**Beta-ketoacyl-[acyl-carrier-protein] synthase FabY (fabY) in Pseudomonas aeruginosa**

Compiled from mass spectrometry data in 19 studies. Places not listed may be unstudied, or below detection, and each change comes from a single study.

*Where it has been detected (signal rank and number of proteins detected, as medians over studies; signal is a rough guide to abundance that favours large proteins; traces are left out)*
* cultured cells (Pseudomonas aeruginosa with Pseudomonas phage WCHPA-P1) — rank 150 of 3400 (1 study)
* cultured cells (Pseudomonas aeruginosa with Pseudomonas phage phiKZ) — rank 190 of 3000 (2 studies, 150 to 230)
* cultured cells — rank 280 of 2800 (13 studies, middle half 190 to 440)
* intracellular in epithelial cells (Pseudomonas aeruginosa with Homo sapiens) — rank 540 of 4200 (1 study)
* cultured cells (Pseudomonas aeruginosa with Achromobacter xylosoxidans) — rank 510 of 840 (1 study)

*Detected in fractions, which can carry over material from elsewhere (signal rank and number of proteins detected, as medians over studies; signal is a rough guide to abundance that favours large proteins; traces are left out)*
* cultured cells, culture medium — rank 58 of 470 (2 studies, 58 to 59)
* cultured cells, soluble fraction — rank 260 of 2200 (1 study)
* cultured cells, extracellular vesicles — rank 400 of 1800 (1 study)
* cultured cells, membranes — rank 660 of 3600 (1 study)

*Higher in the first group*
* oxaborole-resistant mutant 10 vs wild type [Pseudomonas aeruginosa cultured in LB medium to early stationary phase]: 1.5x (n=4)

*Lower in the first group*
* carbenicillin (4 h) vs untreated 4 h control [Pseudomonas aeruginosa clinical isolate LESB58 grown in cation-adjusted Mueller-Hinton broth]: 2.1x (n=4)